Abscisic acid

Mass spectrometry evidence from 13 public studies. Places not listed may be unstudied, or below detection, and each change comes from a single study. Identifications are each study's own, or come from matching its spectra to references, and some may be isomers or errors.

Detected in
* urine (Homo sapiens): 2 studies
* blood serum (Bos taurus): 1 study
* edible part (Capsicum annuum): 1 study
* mother bulb (Corydalis yanhusuo): 1 study
* son bulb (Corydalis yanhusuo): 1 study
* fruit (Eriobotrya japonica): 1 study
* edible part (Fragaria x ananassa): 1 study
* jejunum lumen (Homo sapiens): 1 study
* edible part (Lactuca sativa): 1 study
* edible part (Musa acuminata): 1 study
* edible part (Ocimum basilicum): 1 study
* flag leaf (Oryza sativa): 1 study
* leaf (Oryza sativa): 1 study
* fruit (Phoenix dactylifera): 1 study
* fruit (Prunus armeniaca): 1 study
* edible part (Prunus persica): 1 study
* edible part (Pyrus communis): 1 study
* edible part (Solanum lycopersicum): 1 study
* leaf (Zea mays): 1 study
* leaf (Zea mays with Cochliobolus heterostrophus): 1 study
* small intestine lumen (microbial community with Homo sapiens): 1 study
* stool (microbial community with Homo sapiens): 1 study

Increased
* 8 days vs 0 days of storage, water control [fruit of apricot cultivar Chuanzhihong stored at 25 °C]: 1.8x (n=3)
* Cochliobolus heterostrophus inoculation vs mock, both at 28°C [leaves of 14-day-old maize plants]: 6x (n=6)
* Cochliobolus heterostrophus inoculation vs mock, both after heat stress and return to 28°C [leaves of 14-day-old maize plants]: 19x (n=4)

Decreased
* maturity period vs expansion period [son bulbs of field-grown Corydalis yanhusuo]: 2.1x (n=3)

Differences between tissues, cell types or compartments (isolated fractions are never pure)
* son bulb vs mother bulb, expansion period [Corydalis yanhusuo]: 2.3x higher (n=3)